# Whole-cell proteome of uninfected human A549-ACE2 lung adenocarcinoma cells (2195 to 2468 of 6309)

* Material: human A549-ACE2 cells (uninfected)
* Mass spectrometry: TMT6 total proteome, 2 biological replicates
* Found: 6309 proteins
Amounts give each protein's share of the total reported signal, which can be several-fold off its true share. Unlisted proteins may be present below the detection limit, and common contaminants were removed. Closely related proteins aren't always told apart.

2195. Methionine aminopeptidase 1 (METAP1)  0.012%
2196. Lysosomal protective protein (CTSA)  0.012%
2197. Something about silencing protein 10 (UTP3)  0.012%
2198. Target of Myb1 membrane trafficking protein (TOM1)  0.012%
2199. NADH dehydrogenase [ubiquinone] 1 beta subcomplex subunit 7 (NDUFB7)  0.012%
2200. Synaptosomal-associated protein 23 (SNAP23)  0.012%
2201. Calmodulin-1 (CALM1)  0.012%
2202. Vesicle-associated membrane protein 7 (VAMP7)  0.012%
2203. Pyruvate dehydrogenase protein X component, mitochondrial (PDHX)  0.012%
2204. N-terminal Xaa-Pro-Lys N-methyltransferase 1 (NTMT1)  0.012%
2205. Endoribonuclease Dicer (DICER1)  0.012%
2206. Y-box-binding protein 1 (YBX1)  0.012%
2207. Cell division cycle protein 16 homolog (CDC16)  0.012%
2208. Proteasomal ubiquitin receptor ADRM1 (ADRM1)  0.012%
2209. Dehydrogenase/reductase SDR family member 4 (DHRS4)  0.012%
2210. V-type proton ATPase subunit (ATP6V0D1)  0.012%
2211. SRSF protein kinase 1 (SRPK1)  0.012%
2212. WD repeat-containing protein 48 (WDR48)  0.012%
2213. Gamma-adducin (ADD3)  0.012%
2214. U6 snRNA-associated Sm-like protein LSm2 (LSM2)  0.012%
2215. Serine/threonine-protein kinase PLK1 (PLK1)  0.012%
2216. Tyrosine-protein phosphatase non-receptor type 6 (PTPN6)  0.012%
2217. Liprin-beta-1 (PPFIBP1)  0.012%
2218. U4/U6 small nuclear ribonucleoprotein Prp4 (PRPF4)  0.012%
2219. Tubulin gamma-1 chain (TUBG1)  0.012%
2220. Helicase MOV-10 (MOV10)  0.012%
2221. AF4/FMR2 family member 4 (AFF4)  0.012%
2222. Zinc finger protein 706 (ZNF706)  0.012%
2223. Small ribosomal subunit protein bS1m (MRPS28)  0.012%
2224. Protein disulfide-isomerase A5 (PDIA5)  0.012%
2225. Peptidylprolyl isomerase domain and WD repeat-containing protein 1 (PPWD1)  0.012%
2226. WD repeat-containing protein 26 (WDR26)  0.012%
2227. GPI-anchor transamidase component PIGS (PIGS)  0.012%
2228. Cytochrome b5 type B (CYB5B)  0.012%
2229. Retinoblastoma-binding protein 5 (RBBP5)  0.012%
2230. Squalene monooxygenase (SQLE)  0.012%
2231. Spermatid perinuclear RNA-binding protein (STRBP)  0.012%
2232. Baculoviral IAP repeat-containing protein 2 (BIRC2)  0.011%
2233. Spermidine synthase (SRM)  0.011%
2234. N-acetylglucosamine-6-sulfatase (GNS)  0.011%
2235. Coiled-coil domain-containing protein 137 (CCDC137)  0.011%
2236. Ribosomal RNA-processing protein 4 (EXOSC2)  0.011%
2237. Transforming growth factor-beta-induced protein ig-h3 (TGFBI)  0.011%
2238. Probable ATP-dependent RNA helicase DDX10 (DDX10)  0.011%
2239. Solute carrier family 2, facilitated glucose transporter member 3 (SLC2A3)  0.011%
2240. Translocon-associated protein subunit delta (SSR4)  0.011%
2241. Origin recognition complex subunit 5 (ORC5)  0.011%
2242. BUB3-interacting and GLEBS motif-containing protein ZNF207 (ZNF207)  0.011%
2243. PSME3-interacting protein (PSME3IP1)  0.011%
2244. TATA-binding protein-associated factor 172 (BTAF1)  0.011%
2245. RNA N(6)-adenosine-methyltransferase METTL16 (METTL16)  0.011%
2246. NADH dehydrogenase [ubiquinone] flavoprotein 3, mitochondrial (NDUFV3)  0.011%
2247. Phosphatidylinositol 3,4,5-trisphosphate 5-phosphatase 2 (INPPL1)  0.011%
2248. Ribosomal_L2_C domain-containing protein (A0A669KAX9)  0.011%
2249. Putative ATP-dependent RNA helicase DHX57 (DHX57)  0.011%
2250. Serine/threonine-protein kinase RIO1 (RIOK1)  0.011%
2251. G patch domain-containing protein 8 (GPATCH8)  0.011%
2252. WD repeat-containing protein 55 (WDR55)  0.011%
2253. Pogo transposable element with ZNF domain (POGZ)  0.011%
2254. Adapter molecule crk (CRK)  0.011%
2255. p21-activated protein kinase-interacting protein 1 (PAK1IP1)  0.011%
2256. Microtubule-associated protein RP/EB family member 2 (MAPRE2)  0.011%
2257. Exportin-T (XPOT)  0.011%
2258. 1-phosphatidylinositol 4,5-bisphosphate phosphodiesterase gamma-1 (PLCG1)  0.011%
2259. Ribonuclease H2 subunit B (RNASEH2B)  0.011%
2260. Disks large-associated protein 4 (DLGAP4)  0.011%
2261. Ubiquitin carboxyl-terminal hydrolase 36 (USP36)  0.011%
2262. Cathepsin Z (CTSZ)  0.011%
2263. Protein Aster-A (GRAMD1A)  0.011%
2264. MICOS complex subunit MIC25 (CHCHD6)  0.011%
2265. AT-rich interactive domain-containing protein 2 (ARID2)  0.011%
2266. RNA-binding protein 15 (RBM15)  0.011%
2267. Transmembrane protein 41B (TMEM41B)  0.011%
2268. GDP-L-fucose synthase (GFUS)  0.011%
2269. Vacuolar protein sorting-associated protein 4A (VPS4A)  0.011%
2270. Lysocardiolipin acyltransferase 1 (LCLAT1)  0.011%
2271. Guanine nucleotide-binding protein subunit alpha-11 (GNA11)  0.011%
2272. Ras suppressor protein 1 (RSU1)  0.011%
2273. Methyltransferase-like protein 7B (METTL7B)  0.011%
2274. Nectin-2 (NECTIN2)  0.011%
2275. 40S ribosomal protein S23 (RPS23)  0.011%
2276. Eukaryotic translation initiation factor 4E (EIF4E)  0.011%
2277. Ufm1-specific protease 2 (UFSP2)  0.011%
2278. Integrator complex subunit 13 (INTS13)  0.011%
2279. Protein argonaute-2 (AGO2)  0.011%
2280. Actin-related protein 2/3 complex subunit 5-like protein (ARPC5L)  0.011%
2281. PALM2-AKAP2 fusion protein (PALM2AKAP2)  0.011%
2282. Major prion protein (PRNP)  0.011%
2283. Guanidino acid hydrolase, mitochondrial (AGMAT)  0.011%
2284. Bleomycin hydrolase (BLMH)  0.011%
2285. Beta-glucuronidase (GUSB)  0.011%
2286. Mediator of DNA damage checkpoint protein 1 (MDC1)  0.011%
2287. Cystine/glutamate transporter (SLC7A11)  0.011%
2288. Thyroid transcription factor 1-associated protein 26 (CCDC59)  0.011%
2289. Superkiller complex protein 2 (SKIC2)  0.011%
2290. ADP-ribosylation factor-like protein 3 (ARL3)  0.011%
2291. Conserved oligomeric Golgi complex subunit 7 (COG7)  0.011%
2292. InaD-like protein (PATJ)  0.011%
2293. Solute carrier family 12 member 7 (SLC12A7)  0.011%
2294. Coiled-coil domain-containing protein 25 (CCDC25)  0.011%
2295. Protein SDA1 homolog (SDAD1)  0.011%
2296. Probable U3 small nucleolar RNA-associated protein 11 (UTP11)  0.011%
2297. Histone H1.5 (H1-5)  0.011%
2298. Estradiol 17-beta-dehydrogenase 11 (HSD17B11)  0.011%
2299. Centromere/kinetochore protein zw10 homolog (ZW10)  0.011%
2300. 28S ribosomal protein S34, mitochondrial (MRPS34)  0.011%
2301. Peptidyl-prolyl cis-trans isomerase FKBP8 (FKBP8)  0.011%
2302. E1A-binding protein p400 (EP400)  0.011%
2303. Phosphatidylinositol 5-phosphate 4-kinase type-2 gamma (PIP4K2C)  0.011%
2304. Tetratricopeptide repeat protein 4 (TTC4)  0.011%
2305. FAD-dependent oxidoreductase domain-containing protein 1 (FOXRED1)  0.011%
2306. N-acetylgalactosamine kinase (GALK2)  0.011%
2307. Transmembrane protein 245 (TMEM245)  0.011%
2308. Serine/threonine-protein kinase 24 (STK24)  0.011%
2309. HLA class I histocompatibility antigen, A alpha chain (HLA-A)  0.011%
2310. BRCA1-A complex subunit RAP80 (UIMC1)  0.011%
2311. Coiled-coil domain-containing protein 22 (CCDC22)  0.011%
2312. Erlin-1 (ERLIN1)  0.011%
2313. Protein pelota homolog (PELO)  0.011%
2314. Kinesin-like protein (KIFC3)  0.011%
2315. RING-type E3 ubiquitin-protein ligase PPIL2 (PPIL2)  0.011%
2316. ERO1-like protein alpha (ERO1A)  0.011%
2317. Fatty acyl-CoA reductase 1 (FAR1)  0.011%
2318. Active breakpoint cluster region-related protein (ABR)  0.011%
2319. Choline-phosphate cytidylyltransferase A (PCYT1A)  0.011%
2320. Clathrin light chain A (CLTA)  0.011%
2321. Phosphodiesterase (PDE4D)  0.011%
2322. Vacuolar protein sorting-associated protein 4B (VPS4B)  0.011%
2323. Fermitin family homolog 1 (FERMT1)  0.011%
2324. E3 ubiquitin-protein ligase (NEDD4L)  0.011%
2325. Ubiquitin conjugation factor E4 B (UBE4B)  0.011%
2326. THO complex subunit 7 (THOC7)  0.011%
2327. Transcription factor BTF3 homolog 4 (BTF3L4)  0.011%
2328. Ubiquitin thioesterase otulin (OTULIN)  0.011%
2329. All-trans-retinol 13,14-reductase (RETSAT)  0.011%
2330. Histone-lysine N-methyltransferase EZH2 (EZH2)  0.011%
2331. ADP-ribosylation factor-like protein 1 (ARL1)  0.011%
2332. Protein MON2 homolog (MON2)  0.011%
2333. Lysosome-associated membrane glycoprotein 1 (LAMP1)  0.011%
2334. Eukaryotic elongation factor 2 kinase (EEF2K)  0.011%
2335. Endoplasmic reticulum lectin 1 (ERLEC1)  0.011%
2336. Chromodomain-helicase-DNA-binding protein 3 (CHD3)  0.011%
2337. Prolow-density lipoprotein receptor-related protein 1 (LRP1)  0.011%
2338. 5-oxoprolinase (OPLAH)  0.011%
2339. Cyclin-G-associated kinase (GAK)  0.011%
2340. Tyrosine-protein phosphatase non-receptor type 2 (PTPN2)  0.011%
2341. Surfeit locus protein 4 (SURF4)  0.011%
2342. Cullin-4A (CUL4A)  0.011%
2343. Glycogen [starch] synthase, muscle (GYS1)  0.011%
2344. Golgin subfamily A member 7 (GOLGA7)  0.011%
2345. Bromodomain-containing protein 4 (BRD4)  0.011%
2346. Dynein axonemal assembly factor 5 (DNAAF5)  0.011%
2347. Neuropilin (NRP1)  0.011%
2348. Arfaptin-2 (ARFIP2)  0.011%
2349. Vesicle-fusing ATPase (SPATA5)  0.011%
2350. Testis-expressed protein 10 (TEX10)  0.011%
2351. Interferon-inducible double-stranded RNA-dependent protein kinase activator A (PRKRA)  0.011%
2352. Serine dehydratase-like (SDSL)  0.011%
2353. Chromosome 6 open reading frame 55, isoform CRA_b (VTA1)  0.011%
2354. Non-specific serine/threonine protein kinase (MARK2)  0.011%
2355. Peptidyl-prolyl cis-trans isomerase-like 1 (PPIL1)  0.011%
2356. Sodium bicarbonate cotransporter 3 (SLC4A7)  0.011%
2357. TRPM8 channel-associated factor 1 (TCAF1)  0.011%
2358. Signal sequence receptor subunit gamma (SSR3)  0.011%
2359. Glutamine and serine-rich protein 1 (QSER1)  0.011%
2360. Sidoreflexin (SFXN3)  0.011%
2361. Protein farnesyltransferase/geranylgeranyltransferase type-1 subunit alpha (FNTA)  0.011%
2362. Alanine--tRNA ligase, mitochondrial (AARS2)  0.011%
2363. SH3 domain-binding glutamic acid-rich-like protein 3 (SH3BGRL3)  0.011%
2364. Glutamate dehydrogenase 1, mitochondrial (GLUD1)  0.011%
2365. PDZ and LIM domain protein 7 (PDLIM7)  0.011%
2366. Cilia- and flagella-associated protein 298 (CFAP298)  0.011%
2367. Protein phosphatase 1 regulatory subunit 21 (PPP1R21)  0.011%
2368. Protein NipSnap homolog 3A (NIPSNAP3A)  0.011%
2369. ATPase GET3 (GET3)  0.011%
2370. Supervillin (SVIL)  0.011%
2371. Mitotic checkpoint serine/threonine-protein kinase BUB1 beta (BUB1B)  0.011%
2372. Short/branched chain specific acyl-CoA dehydrogenase, mitochondrial (ACADSB)  0.011%
2373. Poly(A) RNA polymerase, mitochondrial (MTPAP)  0.011%
2374. KN motif and ankyrin repeat domain-containing protein 2 (KANK2)  0.011%
2375. Pterin-4-alpha-carbinolamine dehydratase (PCBD1)  0.011%
2376. Very-long-chain enoyl-CoA reductase (TECR)  0.011%
2377. ELMO domain-containing protein 2 (ELMOD2)  0.011%
2378. Mitochondrial import inner membrane translocase subunit Tim17-B (TIMM17B)  0.011%
2379. Drebrin (DBN1)  0.011%
2380. Glutamate--cysteine ligase regulatory subunit (GCLM)  0.011%
2381. Synergin gamma (SYNRG)  0.011%
2382. Poly(A) polymerase (PAPOLA)  0.011%
2383. UV excision repair protein RAD23 homolog A (RAD23A)  0.011%
2384. Tripeptidyl aminopeptidase (TPP1)  0.011%
2385. Mediator of RNA polymerase II transcription subunit 14 (MED14)  0.011%
2386. Heterogeneous nuclear ribonucleoprotein H2 (HNRNPH2)  0.011%
2387. Bifunctional arginine demethylase and lysyl-hydroxylase JMJD6 (JMJD6)  0.011%
2388. Protein XRP2 (RP2)  0.011%
2389. Acyl-CoA (8-3)-desaturase (FADS1)  0.011%
2390. Serine/threonine-protein phosphatase 2A activator (PTPA)  0.011%
2391. Retinol dehydrogenase 13 (RDH13)  0.011%
2392. Dual specificity mitogen-activated protein kinase kinase 2 (MAP2K2)  0.011%
2393. Small ribosomal subunit protein mS29 (DAP3)  0.011%
2394. Cdc42 effector protein 4 (CDC42EP4)  0.01%
2395. Aminoacyl-tRNA hydrolase (PTRH2)  0.01%
2396. Gamma-tubulin complex component 2 (TUBGCP2)  0.01%
2397. Kinesin light chain 4 (KLC4)  0.01%
2398. MMS19 nucleotide excision repair protein homolog (MMS19)  0.01%
2399. Cytosolic acyl coenzyme A thioester hydrolase (ACOT7)  0.01%
2400. Pre-mRNA-splicing factor SLU7 (SLU7)  0.01%
2401. Histone deacetylase 2 (HDAC2)  0.01%
2402. mRNA export factor RAE1 (RAE1)  0.01%
2403. NADH dehydrogenase [ubiquinone] 1 beta subcomplex subunit 10 (NDUFB10)  0.01%
2404. DNA polymerase delta subunit 2 (POLD2)  0.01%
2405. PDZ domain-containing protein 8 (PDZD8)  0.01%
2406. U3 small nucleolar ribonucleoprotein protein IMP4 (IMP4)  0.01%
2407. 60S ribosomal protein L32 (RPL32)  0.01%
2408. Dystroglycan 1 (DAG1)  0.01%
2409. Charged multivesicular body protein 3 (CHMP3)  0.01%
2410. Serine hydrolase BPHL (BPHL)  0.01%
2411. Nucleoredoxin (NXN)  0.01%
2412. Receptor-type tyrosine-protein phosphatase F (PTPRF)  0.01%
2413. Tether containing UBX domain for GLUT4 (ASPSCR1)  0.01%
2414. Sodium-coupled neutral amino acid transporter 1 (SLC38A1)  0.01%
2415. Cell division control protein 42 homolog (CDC42)  0.01%
2416. Patatin-like phospholipase domain-containing protein 6 (PNPLA6)  0.01%
2417. Ribonucleoside-diphosphate reductase subunit M2 (RRM2)  0.01%
2418. Vinexin (SORBS3)  0.01%
2419. Calcium uptake protein 1, mitochondrial (MICU1)  0.01%
2420. Transcription termination factor 3, mitochondrial (MTERF3)  0.01%
2421. Protein THEM6 (THEM6)  0.01%
2422. Cyclin-dependent kinase 13 (CDK13)  0.01%
2423. TRIO and F-actin-binding protein (TRIOBP)  0.01%
2424. Isocitrate dehydrogenase [NAD] subunit gamma, mitochondrial (IDH3G)  0.01%
2425. Ribosome biogenesis protein NOP53 (NOP53)  0.01%
2426. Ubiquitin-like modifier-activating enzyme 5 (UBA5)  0.01%
2427. Nucleolar and spindle-associated protein 1 (NUSAP1)  0.01%
2428. N(6)-adenosine-methyltransferase catalytic subunit METTL3 (METTL3)  0.01%
2429. Brefeldin A-inhibited guanine nucleotide-exchange protein 2 (ARFGEF2)  0.01%
2430. Inositol hexakisphosphate and diphosphoinositol-pentakisphosphate kinase (PPIP5K2)  0.01%
2431. Ceramidase (ASAH1)  0.01%
2432. THUMP domain-containing protein 1 (THUMPD1)  0.01%
2433. Intraflagellar transport protein 81 homolog (IFT81)  0.01%
2434. Proline-, glutamic acid- and leucine-rich protein 1 (PELP1)  0.01%
2435. Replication factor C subunit 4 (RFC4)  0.01%
2436. Guanine nucleotide exchange factor H1 (ARHGEF2)  0.01%
2437. Actin filament-associated protein 1 (AFAP1)  0.01%
2438. Protein jagged-1 (JAG1)  0.01%
2439. Calmodulin-regulated spectrin-associated protein 2 (CAMSAP2)  0.01%
2440. Polycomb protein SUZ12 (SUZ12)  0.01%
2441. Leucine-rich repeat-containing protein 47 (LRRC47)  0.01%
2442. Succinate-semialdehyde dehydrogenase (ALDH5A1)  0.01%
2443. Arf-GAP with coiled-coil, ANK repeat and PH domain-containing protein 2 (ACAP2)  0.01%
2444. GPI-anchor transamidase component GPAA1 (GPAA1)  0.01%
2445. Phosphatidylinositol 4-kinase alpha (PI4KA)  0.01%
2446. Double-strand-break repair protein rad21 homolog (RAD21)  0.01%
2447. Serine/threonine-protein kinase VRK1 (VRK1)  0.01%
2448. Ubiquitin carboxyl-terminal hydrolase (USP3)  0.01%
2449. DNA-directed RNA polymerase III subunit RPC2 (POLR3B)  0.01%
2450. Elongation factor Ts, mitochondrial (TSFM)  0.01%
2451. Coiled-coil domain-containing protein 91 (CCDC91)  0.01%
2452. Coiled-coil and C2 domain-containing protein 1B (CC2D1B)  0.01%
2453. Dehydrogenase/reductase SDR family member 7 (DHRS7)  0.01%
2454. DNA repair protein XRCC4 (XRCC4)  0.01%
2455. Ubiquitin-conjugating enzyme E2 Z (UBE2Z)  0.01%
2456. Electron transfer flavoprotein-ubiquinone oxidoreductase, mitochondrial (ETFDH)  0.01%
2457. Receptor expression-enhancing protein (REEP4)  0.01%
2458. Conserved oligomeric Golgi complex subunit 1 (COG1)  0.01%
2459. DNA repair protein complementing XP-C cells (XPC)  0.01%
2460. Density-regulated protein (DENR)  0.01%
2461. Enolase-phosphatase E1 (ENOPH1)  0.01%
2462. Isochorismatase domain-containing protein 1 (ISOC1)  0.01%
2463. Syntaxin-binding protein 2 (STXBP2)  0.01%
2464. Zinc finger C3H1 domain-containing protein (ZFC3H1)  0.01%
2465. NADH-cytochrome b5 reductase 1 (CYB5R1)  0.01%
2466. Tumor necrosis factor alpha-induced protein 2 (TNFAIP2)  0.01%
2467. Ubiquitin-associated protein 2 (UBAP2)  0.01%
2468. ATPase family AAA domain-containing protein 2 (ATAD2)  0.01%